Escherichia coli tktB (Transketolase 2)

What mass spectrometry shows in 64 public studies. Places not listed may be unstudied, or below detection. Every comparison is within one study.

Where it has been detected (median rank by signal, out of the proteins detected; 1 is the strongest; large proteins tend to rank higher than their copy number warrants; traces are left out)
- cultured cells (Escherichia coli with Escherichia phage hildybeyeler)  rank 220 of 2400 (1 study)
- biofilm  rank 240 of 2100 (2 studies, 170 to 300)
- adhered cells  rank 250 of 1000 (1 study)
- cultured cells  rank 400 of 1700 (54 studies, middle half 170 to 650)
- cultured cells (Escherichia coli with Piromyces finnis)  rank 490 of 1600 (1 study)
- cultured cells (Escherichia coli with Escherichia virus T7)  rank 1000 of 2700 (1 study)
- cultured cells (Escherichia coli with Eggerthella lenta)  rank 730 of 1300 (1 study)

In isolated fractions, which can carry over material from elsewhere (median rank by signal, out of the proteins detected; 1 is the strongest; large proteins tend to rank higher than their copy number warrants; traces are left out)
- cultured cells, Tris-soluble fraction  rank 150 of 830 (1 study)
- culture medium (Escherichia phage lambda with Escherichia coli)  rank 220 of 1500 (1 study)
- cultured cells, soluble fraction  rank 310 of 2100 (1 study)
- cultured cells, soluble high molecular weight fraction  rank 300 of 1800 (1 study)
- cultured cells, protein aggregates  rank 420 of 2400 (1 study)
- cultured cells, 20S particles  rank 340 of 1100 (1 study)

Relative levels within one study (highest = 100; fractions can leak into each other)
- fractions of cultured cells: Tris-soluble fraction 100

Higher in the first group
- pta mutant vs wild type — Escherichia coli cells — 1.7x (n=3)
- nanopillar surface NW-850-5 vs smooth titanium control surface — Escherichia coli K12 cells recovered from titanium discs after 24 h — 1.7x (n=3)
- fur deletion vs wild type, anaerobic growth — uropathogenic Escherichia coli CFT073 cells grown in MOPS glucose minimal medium — 2.1x (n=3)
- exponential phase vs lag phase — Escherichia coli K-12 DH5α cells grown in M9LB medium — 1.4x (n=3)
- exponential phase vs lag phase — OOPS interphase (protein-RNA adducts) from UV-cross-linked Escherichia coli K-12 DH5α cells grown in M9LB medium — 2.1x (n=3)
- 2,2'-dipyridyl (iron chelation) vs no chelator, in tusA deletion — Escherichia coli BW25113 cells grown anaerobically in LB with nitrate — 1.7x (n=3)
- argR deletion vs wild type, both in glucose plus casamino acids — Escherichia coli BW25113 cells grown in M9 minimal medium — 1.8x (n=3)
- Resc4 expression vs natural metC expression — soluble fraction of E. coli delta metC cells grown in minimal medium to stationary phase — 1.5x (n=3)

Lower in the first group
- dnaKJ deletion vs wild type — Escherichia coli MG1655 cells grown in LB — 3.5x (n=2)
- dnaKJ and lon deletion vs wild type — Escherichia coli MG1655 cells grown in LB — 3.3x (n=2)
- ssrA deletion vs wild type, mid-log in LB — Escherichia coli MG1655 cultures — 1.6x (n=3)
- periplasmic hGH production (DsbA signal peptide) vs empty vector — Escherichia coli W3110 Δrha cells carrying a rhamnose-inducible expression vector, grown in LB — 4.1x (n=3)
- periplasmic hGH production (Hbp signal peptide) vs empty vector — Escherichia coli W3110 Δrha cells carrying a rhamnose-inducible expression vector, grown in LB — 4x (n=3)
- periplasmic hGH production (OmpA signal peptide) vs empty vector — Escherichia coli W3110 Δrha cells carrying a rhamnose-inducible expression vector, grown in LB — 4.1x (n=3)
- 90 min outgrowth vs stationary phase (0 min) — Escherichia coli K-12 cells growing in LB — 2.1x (n=2)
- miaA deletion vs wild type — extraintestinal pathogenic Escherichia coli strain UTI89 grown in LB to mid-log phase — quantified only in wild type (n=3)
- relA spoT double mutant vs wild type — Escherichia coli MG1655 cultures grown to mid-log phase — 1.6x (n=3)
- hfq deletion vs wild type — Escherichia coli K-12 MG1655 cells grown in Gutnick minimal medium and nitrogen-starved for 24 h — 1.6x (n=3)
- tusA deletion vs wild type — Escherichia coli BW25113 cells grown anaerobically in LB with nitrate — 2.9x (n=3)
- mnmA deletion vs wild type — Escherichia coli BW25113 cells grown anaerobically in LB with nitrate — 1.9x (n=3)
- 0.95 mM glyphosate from start (chronic) vs vehicle control — Escherichia coli K-12 MG1655 cultures in minimal medium — 1.5x (n=3)
- K4M* strain vs K4e parental strain, during mevalonate production — engineered formatotrophic Escherichia coli K4 strains carrying the mevalonate pathway plasmid — 1.6x (n=4)
- evolved K4Me1 vs K4e parental strain, during mevalonate production — engineered formatotrophic Escherichia coli K4 strains carrying the mevalonate pathway plasmid — 1.8x (n=4)
- evolved K4Me2 vs K4e parental strain, during mevalonate production — engineered formatotrophic Escherichia coli K4 strains carrying the mevalonate pathway plasmid — 4.2x (n=4)
- K4M* strain vs K4e parental strain — engineered formatotrophic Escherichia coli K4 strains — 2x (n=3); this study has 2 more such comparisons
- glucose plus casamino acids vs glucose only, wild type — Escherichia coli BW25113 cells grown in M9 minimal medium — 1.9x (n=3)
- glucose plus casamino acids vs glucose only, strain LY177 — Escherichia coli cells grown in M9 minimal medium — 2x (n=3)

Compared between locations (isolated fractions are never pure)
- Tris/Triton X-100-soluble fraction vs Tris-soluble fraction — Escherichia coli K-12 MG1655 cells grown in LB to early stationary phase — quantified only in Tris-soluble (n=3)
- outer membrane vesicles vs parent whole bacteria — Escherichia coli cultured cells — 3.4x lower (n=3)